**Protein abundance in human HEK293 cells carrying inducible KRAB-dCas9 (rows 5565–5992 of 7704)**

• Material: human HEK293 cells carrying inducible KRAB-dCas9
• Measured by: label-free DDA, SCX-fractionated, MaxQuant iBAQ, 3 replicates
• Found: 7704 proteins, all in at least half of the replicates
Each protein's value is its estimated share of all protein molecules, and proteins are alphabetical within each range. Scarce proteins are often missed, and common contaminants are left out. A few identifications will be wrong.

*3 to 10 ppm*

| gene name | name |
| --- | --- |
| ABCD1 | ATP-binding cassette sub-family D member 1 |
| ABHD12 | Lysophosphatidylserine lipase ABHD12 |
| ADIPOR1 | Adiponectin receptor protein 1 |
| AGPAT4 | 1-acyl-sn-glycerol-3-phosphate acyltransferase delta |
| AKAP9 | A-kinase anchor protein 9 |
| ALKBH1 | Nucleic acid dioxygenase ALKBH1 |
| ARID4B | AT-rich interactive domain-containing protein 4B |
| ARMC9 | LisH domain-containing protein ARMC9 |
| ASS1 | Argininosuccinate synthase |
| ATL3 | Atlastin-3 |
| ATM | Serine-protein kinase ATM |
| BMPR1A | Bone morphogenetic protein receptor type-1A |
| BRMS1L | Breast cancer metastasis-suppressor 1-like protein |
| CAMKK1 | Calcium/calmodulin-dependent protein kinase kinase 1 |
| CDR2 | Cerebellar degeneration-related protein 2 |
| CENPU | Centromere protein U |
| CEP131 | Centrosomal protein of 131 kDa |
| CIT | Citron Rho-interacting kinase |
| COL6A1 | Collagen alpha-1(VI) chain |
| COX7A2L | Cytochrome c oxidase subunit 7A2-like, mitochondrial |
| CRTC2 | CREB-regulated transcription coactivator 2 |
| CTTNBP2NL | CTTNBP2 N-terminal-like protein |
| DCAF6 | DDB1- and CUL4-associated factor 6 |
| ELF1 | ETS-related transcription factor Elf-1 |
| ELF2 | ETS-related transcription factor Elf-2 |
| ENDOG | Endonuclease G, mitochondrial |
| FAM114A1 | Protein NOXP20 |
| FAM8A1 | Protein FAM8A1 |
| FRA10AC1 | Protein FRA10AC1 |
| GATA4 | Transcription factor GATA-4 |
| GATAD1 | GATA zinc finger domain-containing protein 1 |
| GLIPR2 | Golgi-associated plant pathogenesis-related protein 1 |
| GRAMD1A | Protein Aster-A |
| GRB10 | Growth factor receptor-bound protein 10 |
| GTPBP2 | GTP-binding protein 2 |
| HECA | Headcase protein homolog |
| HLA-B | HLA class I histocompatibility antigen, B alpha chain |
| HPS3 | BLOC-2 complex member HPS3 |
| HSPA1L | Heat shock 70 kDa protein 1-like |
| IBTK | Inhibitor of Bruton tyrosine kinase |
| ILRUN | Protein ILRUN |
| INPP1 | Inositol polyphosphate 1-phosphatase |
| ITGA4 | Integrin alpha-4 |
| KCTD6 | BTB/POZ domain-containing protein KCTD6 |
| KDM6A | Lysine-specific demethylase 6A |
| KLHDC2 | Kelch domain-containing protein 2 |
| LIG4 | DNA ligase 4 |
| MAF1 | Repressor of RNA polymerase III transcription MAF1 homolog |
| MARK3 | MAP/microtubule affinity-regulating kinase 3 |
| MCRS1 | Microspherule protein 1 |
| MEA1 | Male-enhanced antigen 1 |
| METTL14 | N(6)-adenosine-methyltransferase non-catalytic subunit METTL14 |
| NADK | NAD kinase |
| NAGLU | Alpha-N-acetylglucosaminidase |
| NANP | N-acylneuraminate-9-phosphatase |
| NDOR1 | NADPH-dependent diflavin oxidoreductase 1 |
| NDUFAF6 | NADH dehydrogenase (ubiquinone) complex I, assembly factor 6 |
| NUS1 | Dehydrodolichyl diphosphate synthase complex subunit NUS1 |
| OGFOD3 | 2-oxoglutarate and iron-dependent oxygenase domain-containing protein 3 |
| PIGO | GPI ethanolamine phosphate transferase 3, catalytic subunit |
| PITPNC1 | Cytoplasmic phosphatidylinositol transfer protein 1 |
| PKNOX1 | Homeobox protein PKNOX1 |
| PLBD1 | Phospholipase B-like 1 |
| PLEKHA5 | Pleckstrin homology domain-containing family A member 5 |
| POP5 | Ribonuclease P/MRP protein subunit POP5 |
| RAB28 | Ras-related protein Rab-28 |
| RAB33B | Ras-related protein Rab-33B |
| RAB6B | Ras-related protein Rab-6B |
| RALGPS2 | Ras-specific guanine nucleotide-releasing factor RalGPS2 |
| RBM45 | RNA-binding protein 45 |
| RHBDD1 | Rhomboid-related protein 4 |
| RMI1 | RecQ-mediated genome instability protein 1 |
| RPS4Y1 | Small ribosomal subunit protein eS4, Y isoform 1 |
| RRN3 | RNA polymerase I-specific transcription initiation factor RRN3 |
| SDHAF3 | Succinate dehydrogenase assembly factor 3, mitochondrial |
| SEC22A | Vesicle-trafficking protein SEC22a |
| SECISBP2 | Selenocysteine insertion sequence-binding protein 2 |
| SFXN5 | Sideroflexin-5 |
| SGK3 | Serine/threonine-protein kinase Sgk3 |
| SLC11A2 | Natural resistance-associated macrophage protein 2 |
| SMPDL3B | Acid sphingomyelinase-like phosphodiesterase 3b |
| TAB2 | TGF-beta-activated kinase 1 and MAP3K7-binding protein 2 |
| TAF1C | TATA box-binding protein-associated factor RNA polymerase I subunit C |
| TAF4 | Transcription initiation factor TFIID subunit 4 |
| TBC1D17 | TBC1 domain family member 17 |
| TGFBR1 | TGF-beta receptor type-1 |
| TMEM120B | Transmembrane protein 120B |
| TNRC6B | Trinucleotide repeat-containing gene 6B protein |
| TRAPPC11 | Trafficking protein particle complex subunit 11 |
| TRAPPC6A | Trafficking protein particle complex subunit 6A |
| TRIM25 | E3 ubiquitin/ISG15 ligase TRIM25 |
| TRIP11 | Thyroid receptor-interacting protein 11 |
| TSR3 | 18S rRNA aminocarboxypropyltransferase |
| TTC14 | Tetratricopeptide repeat protein 14 |
| TTC33 | Tetratricopeptide repeat protein 33 |
| UAP1L1 | UDP-N-acetylhexosamine pyrophosphorylase-like protein 1 |
| USP28 | Ubiquitin carboxyl-terminal hydrolase 28 |
| USP34 | Ubiquitin carboxyl-terminal hydrolase 34 |
| VPS37A | Vacuolar protein sorting-associated protein 37A |
| WDR7 | WD repeat-containing protein 7 |
| XYLB | Xylulose kinase |
| ZBED4 | Zinc finger BED domain-containing protein 4 |
| ZBTB2 | Zinc finger and BTB domain-containing protein 2 |
| ZBTB21 | Zinc finger and BTB domain-containing protein 21 |
| ZDHHC17 | Palmitoyltransferase ZDHHC17 |
| ZFP3 | Zinc finger protein 3 homolog |

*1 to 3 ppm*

| gene name | protein |
| --- | --- |
| AAK1 | AP2-associated protein kinase 1 |
| ACSS3 | Acyl-CoA synthetase short-chain family member 3, mitochondrial |
| AFF4 | AF4/FMR2 family member 4 |
| AGAP1 | Arf-GAP with GTPase, ANK repeat and PH domain-containing protein 1 |
| AHCYL2 | Adenosylhomocysteinase 3 |
| AKAP10 | A-kinase anchor protein 10, mitochondrial |
| ALG12 | Dol-P-Man:Man(7)GlcNAc(2)-PP-Dol alpha-1,6-mannosyltransferase |
| ALG9 | Alpha-1,2-mannosyltransferase ALG9 |
| ALKBH8 | tRNA (carboxymethyluridine(34)-5-O)-methyltransferase ALKBH8 |
| ANKRD10 | Ankyrin repeat domain-containing protein 10 |
| ANKRD40 | Ankyrin repeat domain-containing protein 40 |
| APLF | Aprataxin and PNK-like factor |
| ARAF | Serine/threonine-protein kinase A-Raf |
| ARFRP1 | ADP-ribosylation factor-related protein 1 |
| ARHGAP35 | Rho GTPase-activating protein 35 |
| ARL13B | ADP-ribosylation factor-like protein 13B |
| ARL6IP6 | ADP-ribosylation factor-like protein 6-interacting protein 6 |
| ARNT | Aryl hydrocarbon receptor nuclear translocator |
| ATF7 | Cyclic AMP-dependent transcription factor ATF-7 |
| B4GALT1 | Beta-1,4-galactosyltransferase 1 |
| B4GALT3 | Beta-1,4-galactosyltransferase 3 |
| B4GALT5 | Beta-1,4-galactosyltransferase 5 |
| BARGIN | Bargin |
| BCAP29 | B-cell receptor-associated protein 29 |
| BCHE | Cholinesterase |
| BCL2L12 | Bcl-2-like protein 12 |
| BCR | Breakpoint cluster region protein |
| BIN3 | Bridging integrator 3 |
| BLOC1S3 | Biogenesis of lysosome-related organelles complex 1 subunit 3 |
| BRD9 | Bromodomain-containing protein 9 |
| BRPF1 | Peregrin |
| C14orf119 | Uncharacterized protein C14orf119 |
| C19orf47 | Uncharacterized protein C19orf47 |
| C1GALT1C1 | C1GALT1-specific chaperone 1 |
| C1orf226 | Uncharacterized protein C1orf226 |
| C2CD2 | C2 domain-containing protein 2 |
| C7orf25 | UPF0415 protein C7orf25 |
| CA11 | Carbonic anhydrase-related protein 11 |
| CAP2 | Adenylyl cyclase-associated protein 2 |
| CARD11 | Caspase recruitment domain-containing protein 11 |
| CBY2 | Protein chibby homolog 2 |
| CC2D1B | Coiled-coil and C2 domain-containing protein 1B |
| CCDC102A | Coiled-coil domain-containing protein 102A |
| CCDC127 | Coiled-coil domain-containing protein 127 |
| CCDC77 | Coiled-coil domain-containing protein 77 |
| CDC42BPA | Serine/threonine-protein kinase MRCK alpha |
| CDC7 | Cell division cycle 7-related protein kinase |
| CDIN1 | CDAN1-interacting nuclease 1 |
| CDK14 | Cyclin-dependent kinase 14 |
| CDK17 | Cyclin-dependent kinase 17 |
| CDS2 | Phosphatidate cytidylyltransferase 2 |
| CENPS | Centromere protein S |
| CENPT | Centromere protein T |
| CEP135 | Centrosomal protein of 135 kDa |
| CEP41 | Centrosomal protein of 41 kDa |
| CERS1 | Ceramide synthase 1 |
| CHPF | Chondroitin sulfate synthase 2 |
| CNKSR2 | Connector enhancer of kinase suppressor of ras 2 |
| CPE | Carboxypeptidase E |
| CPT1A | Carnitine O-palmitoyltransferase 1, liver isoform |
| CTNNAL1 | Alpha-catulin |
| CWC25 | Pre-mRNA-splicing factor CWC25 homolog |
| CYP27A1 | Sterol 26-hydroxylase, mitochondrial |
| CYTH2 | Cytohesin-2 |
| DCP1B | mRNA-decapping enzyme 1B |
| DDHD1 | Phospholipase DDHD1 |
| DENND11 | DENN domain-containing protein 11 |
| DHX35 | Probable ATP-dependent RNA helicase DHX35 |
| DIPK2A | Divergent protein kinase domain 2A |
| DNA2 | DNA replication ATP-dependent helicase/nuclease DNA2 |
| DNAJC24 | DnaJ homolog subfamily C member 24 |
| DVL3 | Segment polarity protein dishevelled homolog DVL-3 |
| DYNC2LI1 | Cytoplasmic dynein 2 light intermediate chain 1 |
| EDARADD | Ectodysplasin-A receptor-associated adapter protein |
| EDIL3 | EGF-like repeat and discoidin I-like domain-containing protein 3 |
| EDRF1 | Erythroid differentiation-related factor 1 |
| EFR3A | Protein EFR3 homolog A |
| EID2 | EP300-interacting inhibitor of differentiation 2 |
| ELL | RNA polymerase II elongation factor ELL |
| EPHA6 | Ephrin type-A receptor 6 |
| ERBB2 | Receptor tyrosine-protein kinase erbB-2 |
| ESPL1 | Separin |
| ETHE1 | Persulfide dioxygenase ETHE1, mitochondrial |
| EVI5 | Ecotropic viral integration site 5 protein homolog |
| EXT2 | Exostosin-2 |
| FARP2 | FERM, ARHGEF and pleckstrin domain-containing protein 2 |
| FAS | Tumor necrosis factor receptor superfamily member 6 |
| FBXL20 | F-box/LRR-repeat protein 20 |
| FBXO45 | F-box/SPRY domain-containing protein 1 |
| FGD1 | FYVE, RhoGEF and PH domain-containing protein 1 |
| FGFR1OP2 | FGFR1 oncogene partner 2 |
| FSTL1 | Follistatin-related protein 1 |
| FXYD6 | FXYD domain-containing ion transport regulator 6 |
| FYCO1 | FYVE and coiled-coil domain-containing protein 1 |
| GAL | Galanin peptides |
| GCAT | 2-amino-3-ketobutyrate coenzyme A ligase, mitochondrial |
| GFPT2 | Glutamine--fructose-6-phosphate aminotransferase [isomerizing] 2 |
| GGA3 | ADP-ribosylation factor-binding protein GGA3 |
| GID4 | Glucose-induced degradation protein 4 homolog |
| GLB1L2 | Beta-galactosidase-1-like protein 2 |
| GMEB2 | Glucocorticoid modulatory element-binding protein 2 |
| GNG4 | Guanine nucleotide-binding protein G(I)/G(S)/G(O) subunit gamma-4 |
| GNPDA2 | Glucosamine-6-phosphate deaminase 2 |
| GPAA1 | GPI-anchor transamidase component GPAA1 |
| GPBP1 | Vasculin |
| GPR143 | G-protein coupled receptor 143 |
| GPR89A/GPR89B | Golgi pH regulator A |
| GRIPAP1 | GRIP1-associated protein 1 |
| HABP4 | Intracellular hyaluronan-binding protein 4 |
| HAUS7 | HAUS augmin-like complex subunit 7 |
| HDAC6 | Protein deacetylase HDAC6 |
| HERC5 | E3 ISG15--protein ligase HERC5 |
| HEY1 | Hairy/enhancer-of-split related with YRPW motif protein 1 |
| HOXD13 | Homeobox protein Hox-D13 |
| HSPB8 | Heat shock protein beta-8 |
| ID4 | DNA-binding protein inhibitor ID-4 |
| IFT22 | Intraflagellar transport protein 22 homolog |
| IFT81 | Intraflagellar transport protein 81 homolog |
| IMPA2 | Inositol monophosphatase 2 |
| INO80E | INO80 complex subunit E |
| INPP5K | Inositol polyphosphate 5-phosphatase K |
| IPMK | Inositol polyphosphate multikinase |
| IQSEC1 | IQ motif and SEC7 domain-containing protein 1 |
| ITGA6 | Integrin alpha-6 |
| JADE1 | Protein Jade-1 |
| KATNAL1 | Katanin p60 ATPase-containing subunit A-like 1 |
| KBTBD6 | Kelch repeat and BTB domain-containing protein 6 |
| KDM3A | Lysine-specific demethylase 3A |
| KDM4A | Lysine-specific demethylase 4A |
| KIF1A | Kinesin-like protein KIF1A |
| KIF7 | Kinesin-like protein KIF7 |
| KIFAP3 | Kinesin-associated protein 3 |
| KPNA5 | Importin subunit alpha-6 |
| KPTN | KICSTOR complex protein kaptin |
| L3MBTL3 | Lethal(3)malignant brain tumor-like protein 3 |
| LCMT2 | tRNA wybutosine-synthesizing protein 4 |
| LCOR | Ligand-dependent corepressor |
| LDLRAP1 | Low density lipoprotein receptor adapter protein 1 |
| LENG1 | Leukocyte receptor cluster member 1 |
| LETMD1 | LETM1 domain-containing protein 1 |
| LIX1L | LIX1-like protein |
| LPGAT1 | Acyl-CoA:lysophosphatidylglycerol acyltransferase 1 |
| LRRC1 | Leucine-rich repeat-containing protein 1 |
| LSM10 | U7 snRNA-associated Sm-like protein LSm10 |
| LTO1 | Protein LTO1 homolog |
| LZTS1 | Leucine zipper putative tumor suppressor 1 |
| MALT1 | Mucosa-associated lymphoid tissue lymphoma translocation protein 1 |
| MAOA | Amine oxidase [flavin-containing] A |
| MBD1 | Methyl-CpG-binding domain protein 1 |
| MCL1 | Induced myeloid leukemia cell differentiation protein Mcl-1 |
| MEF2D | Myocyte-specific enhancer factor 2D |
| MGA | MAX gene-associated protein |
| MGAT1 | Alpha-1,3-mannosyl-glycoprotein 2-beta-N-acetylglucosaminyltransferase |
| MGRN1 | E3 ubiquitin-protein ligase MGRN1 |
| MID1 | E3 ubiquitin-protein ligase Midline-1 |
| MIEF1 | Mitochondrial dynamics protein MIEF1 |
| MLH1 | DNA mismatch repair protein Mlh1 |
| MLYCD | Malonyl-CoA decarboxylase, mitochondrial |
| MON1B | Vacuolar fusion protein MON1 homolog B |
| MPP2 | MAGUK p55 subfamily member 2 |
| MRTFB | Myocardin-related transcription factor B |
| MTFR2 | Mitochondrial fission regulator 2 |
| MTMR14 | Phosphatidylinositol-3,5-bisphosphate 3-phosphatase MTMR14 |
| MTRF1L | Peptide chain release factor 1-like, mitochondrial |
| MXRA8 | Matrix remodeling-associated protein 8 |
| MYCBP2 | E3 ubiquitin-protein ligase MYCBP2 |
| MYEF2 | Myelin expression factor 2 |
| MYO9B | Unconventional myosin-IXb |
| N4BP2 | NEDD4-binding protein 2 |
| NAGPA | N-acetylglucosamine-1-phosphodiester alpha-N-acetylglucosaminidase |
| NARF | Nuclear prelamin A recognition factor |
| NAXD | ATP-dependent (S)-NAD(P)H-hydrate dehydratase |
| NBEA | Neurobeachin |
| NCAM1 | Neural cell adhesion molecule 1 |
| NDFIP1 | NEDD4 family-interacting protein 1 |
| NEK1 | Serine/threonine-protein kinase Nek1 |
| NEURL4 | Neuralized-like protein 4 |
| NFIC | Nuclear factor 1 C-type |
| NFRKB | Nuclear factor related to kappa-B-binding protein |
| NFX1 | Transcriptional repressor NF-X1 |
| NID1 | Nidogen-1 |
| NKAP | NF-kappa-B-activating protein |
| NMT2 | Glycylpeptide N-tetradecanoyltransferase 2 |
| NPC1 | NPC intracellular cholesterol transporter 1 |
| NSD3 | Histone-lysine N-methyltransferase NSD3 |
| OBSL1 | Obscurin-like protein 1 |
| PABIR2 | PABIR family member 2 |
| PACSIN1 | Protein kinase C and casein kinase substrate in neurons protein 1 |
| PANK1 | Pantothenate kinase 1 |
| PANK2 | Pantothenate kinase 2, mitochondrial |
| PAPOLG | Poly(A) polymerase gamma |
| PCCA | Propionyl-CoA carboxylase alpha chain, mitochondrial |
| PDCD7 | Programmed cell death protein 7 |
| PECR | Peroxisomal trans-2-enoyl-CoA reductase |
| PEX1 | Peroxisomal ATPase PEX1 |
| PGAP4 | GPI-N-acetylgalactosamine transferase PGAP4 |
| PIGG | GPI ethanolamine phosphate transferase 2, catalytic subunit |
| PIGX | GPI alpha-1,4-mannosyltransferase I, stabilizing subunit |
| PLEKHA1 | Pleckstrin homology domain-containing family A member 1 |
| PLEKHF2 | Pleckstrin homology domain-containing family F member 2 |
| POT1 | Protection of telomeres protein 1 |
| PPM1E | Protein phosphatase 1E |
| PPP1R35 | Protein phosphatase 1 regulatory subunit 35 |
| PPP2R2D | Serine/threonine-protein phosphatase 2A 55 kDa regulatory subunit B delta isoform |
| PRELID3B | PRELI domain containing protein 3B |
| PROSER1 | Proline and serine-rich protein 1 |
| PSRC1 | Proline/serine-rich coiled-coil protein 1 |
| PTCD2 | Pentatricopeptide repeat-containing protein 2, mitochondrial |
| PUDP | Pseudouridine-5'-phosphatase |
| PUSL1 | tRNA pseudouridine synthase-like 1 |
| PWWP2A | PWWP domain-containing protein 2A |
| PYGM | Glycogen phosphorylase, muscle form |
| QSER1 | Glutamine and serine-rich protein 1 |
| RAB39A | Ras-related protein Rab-39A |
| RAB3D | Ras-related protein Rab-3D |
| RAD51C | DNA repair protein RAD51 homolog 3 |
| RANBP6 | Ran-binding protein 6 |
| RASAL2 | Ras GTPase-activating protein nGAP |
| RAVER2 | Ribonucleoprotein PTB-binding 2 |
| RBCK1 | RanBP-type and C3HC4-type zinc finger-containing protein 1 |
| RCOR3 | REST corepressor 3 |
| REL | Proto-oncogene c-Rel |
| RFX5 | DNA-binding protein RFX5 |
| RHBDD2 | Rhomboid domain-containing protein 2 |
| RIPOR1 | Rho family-interacting cell polarization regulator 1 |
| RNF10 | E3 ubiquitin-protein ligase RNF10 |
| RNF169 | E3 ubiquitin-protein ligase RNF169 |
| RNF8 | E3 ubiquitin-protein ligase RNF8 |
| RUFY2 | RUN and FYVE domain-containing protein 2 |
| RUFY3 | Protein RUFY3 |
| RUSF1 | RUS family member 1 |
| SATB2 | DNA-binding protein SATB2 |
| SCLT1 | Sodium channel and clathrin linker 1 |
| SEC14L1 | SEC14-like protein 1 |
| SENP2 | Sentrin-specific protease 2 |
| SENP6 | Sentrin-specific protease 6 |
| SGF29 | SAGA-associated factor 29 |
| SGPP1 | Sphingosine-1-phosphate phosphatase 1 |
| SGSH | N-sulphoglucosamine sulphohydrolase |
| SH2D4A | SH2 domain-containing protein 4A |
| SIX5 | Homeobox protein SIX5 |
| SLC30A6 | Zinc transporter 6 |
| SLC30A9 | Proton-coupled zinc antiporter SLC30A9, mitochondrial |
| SLC39A6 | Zinc transporter ZIP6 |
| SLC41A3 | Solute carrier family 41 member 3 |
| SLC7A6 | Y+L amino acid transporter 2 |
| SORBS3 | Vinexin |
| SORL1 | Sortilin-related receptor |
| SOX9 | Transcription factor SOX-9 |
| SPRYD3 | SPRY domain-containing protein 3 |
| STAMBPL1 | AMSH-like protease |
| STAT2 | Signal transducer and activator of transcription 2 |
| STAT6 | Signal transducer and activator of transcription 6 |
| STRADA | STE20-related kinase adapter protein alpha |
| STX16 | Syntaxin-16 |
| STX3 | Syntaxin-3 |
| SYK | Tyrosine-protein kinase SYK |
| SYNE3 | Nesprin-3 |
| TADA2B | Transcriptional adapter 2-beta |
| TAF1B | TATA box-binding protein-associated factor RNA polymerase I subunit B |
| TAF9 | Transcription initiation factor TFIID subunit 9 |
| TANC1 | Protein TANC1 |
| TANK | TRAF family member-associated NF-kappa-B activator |
| TAOK2 | Serine/threonine-protein kinase TAO2 |
| TATDN3 | Deoxyribonuclease TATDN3 |
| TDRD3 | Tudor domain-containing protein 3 |
| TEAD3 | Transcriptional enhancer factor TEF-5 |
| TGFBRAP1 | Transforming growth factor-beta receptor-associated protein 1 |
| TM2D3 | TM2 domain-containing protein 3 |
| TMEM138 | Transmembrane protein 138 |
| TMEM179B | Transmembrane protein 179B |
| TMEM41A | Transmembrane protein 41A |
| TMEM68 | DGAT1/2-independent enzyme synthesizing storage lipids |
| TMOD2 | Tropomodulin-2 |
| TMUB2 | Transmembrane and ubiquitin-like domain-containing protein 2 |
| TNIK | TRAF2 and NCK-interacting protein kinase |
| TNS3 | Tensin-3 |
| TOMM40L | Mitochondrial import receptor subunit TOM40B |
| TP53BP1 | TP53-binding protein 1 |
| TRAPPC8 | Trafficking protein particle complex subunit 8 |
| TRIM2 | Tripartite motif-containing protein 2 |
| TRIM23 | E3 ubiquitin-protein ligase TRIM23 |
| TRIM47 | E3 ubiquitin-protein ligase TRIM47 |
| TRIT1 | tRNA dimethylallyltransferase |
| TSC1 | Hamartin |
| TTC21B | Tetratricopeptide repeat protein 21B |
| TTC39C | Tetratricopeptide repeat protein 39C |
| TUBD1 | Tubulin delta chain |
| TUT7 | Terminal uridylyltransferase 7 |
| TXNL4B | Thioredoxin-like protein 4B |
| TYW1 | S-adenosyl-L-methionine-dependent tRNA 4-demethylwyosine synthase TYW1 |
| ULK3 | Serine/threonine-protein kinase ULK3 |
| URGCP | Up-regulator of cell proliferation |
| VPS41 | Vacuolar protein sorting-associated protein 41 homolog |
| VWA8 | von Willebrand factor A domain-containing protein 8 |
| WDR19 | WD repeat-containing protein 19 |
| WDR37 | WD repeat-containing protein 37 |
| WDR47 | WD repeat-containing protein 47 |
| WDR53 | WD repeat-containing protein 53 |
| WDR76 | WD repeat-containing protein 76 |
| WDR81 | WD repeat-containing protein 81 |
| WDR83 | WD repeat domain-containing protein 83 |
| WDTC1 | WD and tetratricopeptide repeats protein 1 |
| WEE1 | Wee1-like protein kinase |
| WWP2 | NEDD4-like E3 ubiquitin-protein ligase WWP2 |
| ZBTB7A | Zinc finger and BTB domain-containing protein 7A |
| ZC3H3 | Zinc finger CCCH domain-containing protein 3 |
| ZDBF2 | DBF4-type zinc finger-containing protein 2 |
| ZDHHC5 | Palmitoyltransferase ZDHHC5 |
| ZEB1 | Zinc finger E-box-binding homeobox 1 |
| ZFC3H1 | Zinc finger C3H1 domain-containing protein |
| ZHX2 | Zinc fingers and homeoboxes protein 2 |
| ZIC3 | Zinc finger protein ZIC 3 |
| ZNF121 | Zinc finger protein 121 |
| ZNF219 | Zinc finger protein 219 |
| ZNF319 | Zinc finger protein 319 |
| ZNF324/ZNF324B | Zinc finger protein 324A |
| ZNF511 | Zinc finger protein 511 |
| ZNF589 | Zinc finger protein 589 |
| ZNF644 | Zinc finger protein 644 |
| ZNF689 | Zinc finger protein 689 |
| ZSCAN21 | Zinc finger and SCAN domain-containing protein 21 |